Title: srpk1b (non-specific serine/threonine protein kinase) in Danio rerio [A1L2D3]

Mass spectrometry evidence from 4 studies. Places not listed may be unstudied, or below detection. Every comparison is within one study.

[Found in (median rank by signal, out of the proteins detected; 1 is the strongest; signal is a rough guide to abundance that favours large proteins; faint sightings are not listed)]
• embryo [#2400 of 7700 (1 study)]
• PAC2 cells [#2800 of 6400 (1 study)]
• liver [#2500 of 5200 (1 study)]
• larval trunk [#3200 of 6800 (1 study)]

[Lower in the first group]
• zebrafish PAC2 embryonic cell line cultured cells; day 14 (stationary phase) vs day 8 (exponential phase): 2x (n=4)
• zebrafish PAC2 embryonic cell line cultured cells; day 28 (late stationary phase) vs day 4 (early exponential phase): 1.8x (n=3)
• zebrafish PAC2 embryonic cell line cultured cells; day 18 (early stationary phase) vs day 7 (mid-exponential phase): 1.7x (n=3)